**CAPZA1 (F-actin-capping protein subunit alpha), Cavia porcellus**

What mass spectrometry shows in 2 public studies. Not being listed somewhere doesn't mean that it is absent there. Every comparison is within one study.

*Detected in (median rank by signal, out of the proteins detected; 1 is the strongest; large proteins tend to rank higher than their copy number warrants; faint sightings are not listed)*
• choroid [no. 930 of 6700 (1 study)]
• sclera [no. 1200 of 6100 (1 study)]
• cochlea [no. 670 of 1300 (1 study)]
• retina [no. 2100 of 6600 (1 study)]